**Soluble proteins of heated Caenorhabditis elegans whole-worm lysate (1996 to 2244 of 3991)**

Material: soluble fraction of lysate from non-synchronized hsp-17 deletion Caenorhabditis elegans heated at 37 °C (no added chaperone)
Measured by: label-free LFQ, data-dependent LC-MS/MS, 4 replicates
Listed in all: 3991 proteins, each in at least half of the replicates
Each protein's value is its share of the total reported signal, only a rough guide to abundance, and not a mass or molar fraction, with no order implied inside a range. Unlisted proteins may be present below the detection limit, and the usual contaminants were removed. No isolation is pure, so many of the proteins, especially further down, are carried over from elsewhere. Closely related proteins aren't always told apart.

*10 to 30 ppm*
aagr-1, P-type domain-containing protein [Q19004]
aakb-2, AMPKBI domain-containing protein [Q9NAH7]
acs-22, Fatty Acid CoA Synthetase family [A0A131MB92]
aman-2, Alpha-mann_mid domain-containing protein [Q2PJ74]
apy-1, Apyrase apy-1 [Q19202]
arl-3, ADP-ribosylation factor-like protein 3 [O45379]
arrd-14, Arrestin_C domain-containing protein [O17983]
asg-1, Probable ATP synthase subunit g 1, mitochondrial [P90921]
B0511.6, RNA helicase [O61815]
bet-2, BET (Two bromodomains) family protein [Q20947]
bgal-1, Beta-galactosidase [Q27526]
C02B10.3, EGF-like domain-containing protein C02B10.3 [O44443]
C02F5.3, Uncharacterized GTP-binding protein C02F5.3 [P34280]
C10G8.4, TIL domain-containing protein [Q94162]
C16C2.4, BSD domain-containing protein [O17591]
C16E9.1, VWFA domain-containing protein [Q18048]
C25H3.7, GST_C_6 domain-containing protein [Q8MQC1]
C44B7.7, Gamma-glutamylcyclotransferase [Q18596]
C47B2.2, Phosphoribosyltransferase domain-containing protein [Q9U3L5]
C49A9.9, FHA domain-containing protein [Q9BKP7]
C49C8.5, Fibrinogen C-terminal domain-containing protein [Q18705]
C55A6.7, DeHydrogenases, Short chain [P90781]
calu-2, CALUmenin (Calcium-binding protein) homolog [Q9TYS8]
cat-4, GTP cyclohydrolase 1 [Q19980]
ccct-1, Coiled-coil and C2 domain-containing protein 1-like [Q9U2M8]
ccdc-47, Coiled-coil domain-containing protein 47 [Q23382]
cdc-5l, Cell Division Cycle related [G5EFC4]
cdd-1, Cytidine deaminase [Q22922]
cdkr-3, CDK5RAP3 protein homolog [Q9U2Y2]
CELE_D1005.2, UTP--glucose-1-phosphate uridylyltransferase [Q18910]
CELE_D2030.2, ATP-dependent Clp protease ATP-binding subunit clpX-like, mitochondrial [Q7YTG7]
CELE_F02E9.10, WD_REPEATS_REGION domain-containing protein [A5Z2V7]
CELE_F09F7.6, Ferritin [Q19276]
CELE_F10E7.5, Ribosome assembly factor mrt4 [Q19302]
CELE_F13G3.10, HYPK_UBA domain-containing protein [G5ECC1]
CELE_F17E9.4, TransThyretin-Related family domain [O61522]
CELE_F19B6.1, Uridine kinase [Q19583]
CELE_F20A1.1, Secreted protein [Q19615]
CELE_F22B5.4, Mitochondrial cytochrome c oxidase subunit VIa [Q19708]
CELE_F25H2.4, MPN domain-containing protein [Q93568]
CELE_F28C6.8, Phosphatidylglycerophosphatase and protein-tyrosine phosphatase 1 [I2HA91]
CELE_F32A5.8, DeHydrogenases, Short chain [Q95QH4]
CELE_F37C12.3, Acyl carrier protein [Q20122]
CELE_F39H2.3, GCV_T domain-containing protein [G5EE11]
CELE_F41G3.6, DUF2013 domain-containing protein [Q20287]
CELE_F42A6.6, DUF775 domain-containing protein [U4PBW7]
CELE_F42G8.10, Complex I-ESSS [O44509]
CELE_F47B8.8, Aminopeptidase N-like N-terminal domain-containing protein [Q20521]
CELE_F52B5.2, Protein kinase domain-containing protein [Q20643]
CELE_F53F4.11, Ribosomal L1 domain-containing protein [Q20720]
CELE_F54C9.3, Ovule protein [Q20753]
CELE_F55D12.2, CRAL-TRIO domain-containing protein [Q20833]
CELE_F56C9.10, BCAS3 WD40 domain-containing protein [H2KY88]
CELE_F57C9.4, C2H2-type domain-containing protein [H2KYD3]
CELE_H06I04.3, rRNA methyltransferase [Q5CCJ3]
CELE_H35B03.1, START domain-containing protein [Q9TYZ4]
CELE_K01A2.5, AB hydrolase-1 domain-containing protein [Q9TZ58]
CELE_K04C2.2, DNA polymerase V [Q21210]
CELE_K10C3.5, Tr-type G domain-containing protein [O17944]
CELE_K10D3.4, BPTI/Kunitz inhibitor domain-containing protein [Q21418]
CELE_M01H9.3, Expressed conserved protein [Q5TYL1]
CELE_T02B11.3, DUF19 domain-containing protein [H2L0C8]
CELE_T10H9.8, EF-hand domain-containing protein [Q1XFY4]
CELE_T12D8.5, Secreted protein [O45783]
CELE_T19B4.5, Uncharacterized protein [P91453]
CELE_T22C1.6, Transport and Golgi organization protein 1 homolog [Q22666]
CELE_T24C12.3, PfkB domain-containing protein [Q22721]
CELE_T24G10.2, SWIB domain-containing protein [Q22749]
CELE_W09D10.1, Arf-GAP domain-containing protein [O18181]
CELE_Y37A1B.17, SH3 domain-containing protein [G5EE73]
CELE_Y37E11B.5, tRNA-dihydrouridine(47) synthase [Q9TYN2]
CELE_Y39A1A.3, Sjogren's syndrome/scleroderma autoantigen 1 (Autoantigen p27) [G5EEN7]
CELE_Y45G5AL.1, Late endosomal/lysosomal adaptor and MAPK and MTOR activator 1 [H2L0K4]
CELE_Y47G6A.33, C6 domain-containing protein [A5A8P5]
CELE_Y48C3A.3, Failed axon connections homolog [Q9NAG5]
CELE_Y50D7A.10, ADF-H domain-containing protein [Q8IAA5]
CELE_Y62F5A.9, Uncharacterized protein [Q8T3A5]
CELE_Y71H2B.2, Phosphorylated adapter RNA export protein [Q9N4E8]
CELE_Y71H2B.4, Lipoprotein [Q9N4F0]
CELE_Y73C8B.3, AB hydrolase-1 domain-containing protein [Q9N4E2]
CELE_Y73E7A.1, Coiled-coil domain-containing protein [Q9GUM1]
CELE_Y95B8A.8, DZF domain-containing protein [E9RKC7]
CELE_ZC204.12, MATH domain-containing protein [P91544]
CELE_ZK546.2, Disease resistance R13L4/SHOC-2-like LRR domain-containing protein [Q23526]
CELE_ZK550.3, Peptidase_M3 domain-containing protein [O62512]
cest-1.1, Carboxylic ester hydrolase [O01302]
cex-1, Calexcitin-1 [Q10131]
clec-65, C-type LECtin [O45443]
clik-3, CaLponIn-liKe proteins [O61848]
cls-2, Protein CLASP-2 [P32744]
coq-3, Ubiquinone biosynthesis O-methyltransferase, mitochondrial [O18235]
cpt-1, Carnitine O-palmitoyltransferase [Q9U2F2]
csn-2, COP9 signalosome complex subunit 2 [O01422]
ctb-1, Cytochrome b [P24890]
cul-1, Cullin-1 [Q17389]
cul-2, Cullin-2 [Q17390]
cwf-19L1, CWF19-like protein 1 homolog [O16216]
cyn-16, PPIase cyclophilin-type domain-containing protein [Q9XXI7]
dap-3, Mammalian cell Death Associated Protein related [G5EFC8]
dbr-1, Lariat debranching enzyme [Q966M6]
ddx-19, RNA helicase [Q22308]
ddx-27, RNA helicase [Q95XM9]
dhs-13, DeHydrogenases, Short chain [O16619]
dhs-2, DeHydrogenases, Short chain [Q86NJ7]
dhs-22, DeHydrogenases, Short chain [Q9XVS9]
disl-2, DIS3-like exonuclease 2 [Q09568]
dnj-29, J domain-containing protein [Q9U1V9]
elo-1, Long chain fatty acid elongase 1 [G5EEE5]
emc-2, ER membrane protein complex subunit 2 [O76630]
F12F6.7, Probable DNA polymerase delta small subunit [Q19366]
F15G9.1, Uncharacterized protein F15G9.1 [Q10033]
F42H10.3, LIM and SH3 domain protein F42H10.3 [P34416]
F59B2.3, N-acetylglucosamine-6-phosphate deacetylase [P34480]
faah-1, Fatty acid amide hydrolase 1 [Q17449]
far-5, Fatty Acid/Retinol binding protein [Q19480]
farl-11, DUF3402 domain-containing protein [Q19300]
flad-1, Probable FAD synthase [Q22017]
fre-1, NADPH-dependent diflavin oxidoreductase 1 [G5EGH9]
frm-5.1, FERM domain (Protein4.1-ezrin-radixin-moesin) family [Q33BL4]
gad-1, Gastrulation defective protein 1 [O16519]
gei-4, GEX Interacting protein [H2L0F7]
gln-1, Gln-synt_C domain-containing protein [Q95YD1]
glrx-22, Glutaredoxin domain-containing protein [Q3Y400]
glt-1, Excitatory amino acid transporter [Q10901]
gna-1, Glucosamine 6-phosphate N-acetyltransferase [Q17427]
golg-2, GOLGi associated coiled-coil protein homolog [Q19989]
grd-5, Ground-like domain-containing protein [O16462]
gst-24, Glutathione S-Transferase [Q93694]
gst-28, Glutathione S-Transferase [Q9NAB2]
gst-6, Probable glutathione S-transferase 6 [P91252]
gtf-2f1, Transcription initiation factor IIF subunit alpha [Q17558]
hat-1, Histone acetyltransferase type B catalytic subunit [Q21484]
his-74, Histone H3.3-like type 2 [Q27532]
hrpu-2, Heterogeneous nuclear RibonucleoProtein U [G4SPY1]
ifa-1, Intermediate filament protein ifa-1 [P90901]
ife-1, Eukaryotic translation initiation factor 4E-1 [O45551]
ilys-5, Lysozyme [A0A0K3AYJ1]
immt-1, MICOS complex subunit MIC60-1 [Q22505]
iscu-1, NifU_N domain-containing protein [O45948]
kin-10, Casein kinase II subunit beta [P28548]
klp-7, Kinesin-like protein [G5ED75]
kup-1, Protein kup-1 [P34705]
lact-3, Beta-lactamase domain-containing protein [Q21569]
lam-3, Laminin subunit alpha lam-3 [G5ECE3]
let-413, Protein Scribble homolog let-413 [O61967]
let-526, ARID domain-containing protein [J7SA49]
lim-9, LIM domain family [G5EEA4]
lpd-9, LiPid Depleted [Q22641]
lrs-2, Leucyl-tRNA synthetase [G5EBH2]
madd-3, Probable dual specificity protein kinase madd-3 [G5EDB2]
mak-2, MAP kinase-activated protein kinase mak-2 [Q965G5]
mans-2, Mannosyl-oligosaccharide 1,2-alpha-mannosidase mans-2 [Q18788]
mcm-5, DNA replication licensing factor mcm-5 [Q21902]
mcm-6, DNA replication licensing factor mcm-6 [P34647]
mct-3, MFS domain-containing protein [Q93896]
mdt-15, Mediator of RNA polymerase II transcription subunit 15 [Q21955]
mec-5, MEC-5 [G5EFQ9]
moc-2, Molybdopterin molybdenumtransferase [Q23069]
mog-4, Probable pre-mRNA-splicing factor ATP-dependent RNA helicase mog-4 [O45244]
mpz-1, Multiple PDZ domain protein [G5ECZ8]
mrp-5, Multidrug resistance-associated protein 5 [G5EE72]
mrps-22, Mitochondrial Ribosomal Protein, Small [Q9U3Q0]
mrps-5, Small ribosomal subunit protein uS5m [Q93425]
msp-77, Major sperm protein 77/79 [Q9TVW5]
myo-6, Myosin motor domain-containing protein [O62244]
ndua-12, Probable NADH dehydrogenase [ubiquinone] 1 alpha subcomplex subunit 12 [Q9N2W7]
ndub-7, NADH dehydrogenase [ubiquinone] 1 beta subcomplex subunit 7 [P90789]
nduf-5, Complex I-15 kDa [Q9N3D9]
nduf-6, Probable NADH dehydrogenase [ubiquinone] iron-sulfur protein 6, mitochondrial [Q19724]
ndx-7, Putative nudix hydrolase 7 [P91148]
nhr-49, Nuclear hormone receptor family member nhr-49 [O45666]
nmrk-1, Molybdopterin synthase catalytic subunit [P91500]
nmy-2, Non-muscle MYosin [G5EBY3]
nola-3, Putative H/ACA ribonucleoprotein complex subunit 3 [Q9XVR8]
npp-13, Nuclear pore protein [Q9BKT9]
npp-18, Nucleoporin SEH1 [O45933]
npp-6, Nuclear Pore complex Protein [P91350]
obr-4, Oxysterol-binding protein [O01686]
odc-1, Ornithine decarboxylase [P41931]
par-6, Partitioning defective protein 6 [Q9NAN2]
pes-4, Patterned Expression Site [Q95Y67]
pes-7, Patterned Expression Site [O17772]
pfut-1, GDP-fucose protein O-fucosyltransferase 1 [Q18014]
pghm-1, Probable peptidylglycine alpha-hydroxylating monooxygenase 1 [Q95XM2]
pgl-3, Guanyl-specific ribonuclease pgl-3 [G5EBV6]
pgp-2, p-GlycoProtein related [A0A0K3AWK1]
pnk-1, PaNtothenate Kinase [Q86NC9]
prp-17, WD_REPEATS_REGION domain-containing protein [O44729]
ptps-1, Putative 6-pyruvoyl tetrahydrobiopterin synthase [O02058]
puf-12, Pumilio domain-containing protein 12 [Q09622]
R04B3.2, Putative N(4)-(beta-N-acetylglucosaminyl)-L-asparaginase [Q21697]
R10E11.5, Uncharacterized protein R10E11.5 [P34549]
rab-18, Ras-related protein Rab-18 [Q8MXS1]
raga-1, RAs-related GTP-binding protein A [Q22743]
ral-1, RAL (Ras-related GTPase) homolog [Q9N3F8]
rnp-1, RNA-binding protein rnp-1 [Q10667]
rnp-2, RNP (RRM RNA binding domain) containing [Q21322]
rpoa-2, DNA-directed RNA polymerase I subunit RPA2 homolog [Q27493]
rrsr-1, Ribosome biogenesis regulatory protein homolog [Q9XVT0]
rsp-2, Probable splicing factor, arginine/serine-rich 2 [Q23120]
saps-1, Serine/threonine-protein phosphatase 6 regulatory subunit [B2D6K9]
scav-3, SCAVenger receptor (CD36 family) related [Q9XTT3]
scd-1, Suppressor of Constitutive Dauer formation [A0A4V0IKH6]
scl-12, SCP domain-containing protein [Q9N5N3]
sdpn-1, SynDaPiN (Synaptic dynamin binding protein) homolog [Q09989]
seld-1, Probable selenide, water dikinase [O62461]
set-26, Histone-lysine N-methyltransferase set-26 [Q9U263]
set-27, SET domain-containing protein [Q9BL48]
smg-2, Regulator of nonsense transcripts 1 [O76512]
smn-1, Survival motor neuron protein [G5EC16]
smrd-1, SWI/SNF-related matrix-associated actin-dependent regulator of chromatin subfamily A containing DEAD/H box 1 homolog [G5EDG2]
spat-2, Suppressor of PAr-Two defect [A0A1I6CM87]
spd-5, Spindle-defective protein 5 [P91349]
spr-5, Lysine-specific histone demethylase 1 [Q9XWP6]
ssp-35, MSP domain-containing protein [Q20815]
sta-1, Signal transducer and activator of transcription 1 [Q9NAD6]
stdh-1, Putative steroid dehydrogenase 1 [Q17703]
stl-1, Stomatin-like protein stl-1 [H2FLJ1]
sto-1, Stomatin-1 [Q19200]
swm-1, Serine protease inhibitor swm-1 [Q18158]
swsn-7, SWI/SNF chromatin remodeling complex subunit swsn-7 [Q09441]
T27F2.1, Uncharacterized protein T27F2.1 [Q22836]
tag-151, Pre-rRNA-processing protein TSR1 homolog [Q19329]
tag-290, BPTI/Kunitz inhibitor domain-containing protein [Q20014]
tin-10, Mitochondrial import inner membrane translocase subunit Tim10 [Q9Y0V6]
tmed-10, GOLD domain-containing protein [Q20546]
tmed-4, GOLD domain-containing protein [Q9U1Z4]
tni-3, Troponin I 3 [Q9XUN9]
toca-1, Transducer of Cdc42-dependent actin assembly protein 1 homolog [Q19253]
tofu-6, Embryonic developmental protein tofu-6 [Q09293]
tsg-101, Tumor Susceptibility Gene homolog [O76258]
ttc-36, Tetratricopeptide repeat protein 36 [Q20683]
ttr-33, Transthyretin-like protein 33 [Q8I7H9]
tufm-2, Elongation factor Tu, mitochondrial [G5EDF5]
uaf-2, U2AF splicing factor [Q9U2U0]
ubh-2, Ubiquitin carboxyl-terminal hydrolase [Q8MNY0]
ucr-2.3, Peptidase_M16 domain-containing protein [Q9TZ33]
ufd-2, Ubiquitin conjugation factor E4 ufd-2 [Q09349]
unc-132, AAA_28 domain-containing protein [A0A168H9Z7]
unc-23, BAG domain-containing protein [O61980]
vem-1, Protein vem-1 [Q7YZW5]
vha-5, V-type proton ATPase 116 kDa subunit a 2 [G5EEK9]
vps-41, Vacuolar protein sorting-associated protein 41 homolog [Q19954]
W03G11.3, Putative alpha-L-fucosidase [P49713]
wrk-1, Immunoglobulin domain-containing protein WRK-1A [Q8WR44]
Y45F10C.4, UPF0375 protein Y45F10C.4 [O45944]
ZK1098.4, Translation initiation factor eIF2B subunit alpha [P34604]
ZK1320.3, Uncharacterized protein ZK1320.3 [Q09365]
ZK512.2, Probable ATP-dependent RNA helicase DDX55 homolog [P34640]